LexA repressor (lexA), Escherichia coli

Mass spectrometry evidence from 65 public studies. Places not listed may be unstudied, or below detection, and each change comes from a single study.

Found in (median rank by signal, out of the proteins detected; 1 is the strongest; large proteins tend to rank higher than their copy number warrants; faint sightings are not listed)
* cultured cells (Escherichia coli with Escherichia virus T7)  rank 690 of 2700 (1 study)
* cultured cells (Escherichia coli with Piromyces finnis)  rank 550 of 1600 (1 study)
* cultured cells (Escherichia coli with Escherichia phage hildybeyeler)  rank 790 of 2400 (1 study)
* cultured cells  rank 800 of 1800 (56 studies, middle half 680 to 900)
* cultured cells (Escherichia coli with Eggerthella lenta)  rank 770 of 1300 (1 study)
* biofilm  rank 1000 of 2100 (2 studies, 860 to 1200)

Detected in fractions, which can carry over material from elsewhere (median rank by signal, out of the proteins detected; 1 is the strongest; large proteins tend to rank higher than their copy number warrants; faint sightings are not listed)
* cultured cells, insoluble fraction  rank 540 of 2200 (1 study)

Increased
* K4M* strain vs K4e parental strain, during mevalonate production — engineered formatotrophic Escherichia coli K4 strains carrying the mevalonate pathway plasmid — 1.9× (n=4)
* K4M* strain vs K4e parental strain — engineered formatotrophic Escherichia coli K4 strains — 2.2× (n=3)
* evolved K4Me2 vs K4e parental strain — engineered formatotrophic Escherichia coli K4 strains — 2.9× (n=3)
* EPEC-0 infection (2 h) vs uninfected — human SNU-C5 colorectal cancer cells — 3× (n=2)
* EPEC-1 infection (2 h) vs uninfected — human SNU-C5 colorectal cancer cells — 14× (n=2)
* EPEC-2 infection (2 h) vs uninfected — human SNU-C5 colorectal cancer cells — 11× (n=2)
* EPEC-1 TirAA infection (2 h) vs uninfected — human SNU-C5 colorectal cancer cells — 16× (n=2)

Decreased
* pta mutant vs wild type — Escherichia coli cells — 1.8× (n=3)
* hfq deletion vs wild type — Escherichia coli K-12 MG1655 cells grown in Gutnick minimal medium and nitrogen-starved for 24 h — 1.3× (n=3)
* recA deletion vs wild type, both treated with ciprofloxacin — Escherichia coli ATCC 25922 cultures in LB medium — 1.6× (n=6)
* corramycin (0.125x MIC) vs DMSO — Escherichia coli ATCC 25922 cells grown in LB to early stationary phase — 5.4× (n=4)
* stationary phase (22 h) vs exponential phase (3 h) — Escherichia coli BLR(DE3) cells grown in Luria Bertani broth — 4.2× (n=5)

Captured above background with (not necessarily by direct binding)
* DXPS-ABP 1 adduct pull-down vs biotin control — pull-downs from Escherichia coli MG1655 lysate with immobilized DXPS-ABP 1 adducts — 2.3× (n=3, technical repeats)